== emrA, Multidrug efflux transport system-membrane fusion protein, Pseudomonas putida ==

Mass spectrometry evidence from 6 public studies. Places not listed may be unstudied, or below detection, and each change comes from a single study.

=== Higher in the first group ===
- p-coumarate added to D-alanine and L-malate vs D-alanine and L-malate alone — engineered Pseudomonas putida KT2440 strain grown in M9 minimal medium — quantified only in pCA + ala + mal (n=3)
- isoprenol vs no isoprenol — Pseudomonas putida KT2440 strain HGL0640 cultured in M9 glucose medium — quantified only in 0640 isoprenol (n=3)
- 24 h vs 8 h in deepwell plates — Pseudomonas putida KT2440 engineered strain 2595 — 7.5x (n=3)
- 48 h vs 8 h in deepwell plates — Pseudomonas putida KT2440 engineered strain 2595 — 7.2x (n=3)
- CRISPRi of PP_0813, PP_0814, PP_1769 vs control strain — Pseudomonas putida KT2440 isoprenol-producing CRISPRi strains — 5.2x (n=3)
- 50 uM PQQ vs DMSO, start-phase culture — Pseudomonas putida KT2440 cells — 1.8x (n=4)

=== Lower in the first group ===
- CRISPRi PP_0368+PP_0437 vs control strain — Pseudomonas putida KT2440 CRISPRi strains engineered for isoprenol production — 9.9x (n=3)
- CRISPRi PP_0368+PP_0528+PP_0812 vs control strain — Pseudomonas putida KT2440 CRISPRi strains engineered for isoprenol production — 6.4x (n=3)
- CRISPRi PP_0368+PP_0751+PP_0812+PP_0815 vs control strain — Pseudomonas putida KT2440 CRISPRi strains engineered for isoprenol production — 20x (n=3)
- CRISPRi PP_0368+PP_0751+PP_4189 vs control strain — Pseudomonas putida KT2440 CRISPRi strains engineered for isoprenol production — 8.2x (n=3); this study has 17 more such comparisons
- acetate vs glucose as sole carbon source — rhamnolipid-producing Pseudomonas putida JAG1 (KT2440 derivative) cells grown in M9 mineral medium — 2.3x (n=5)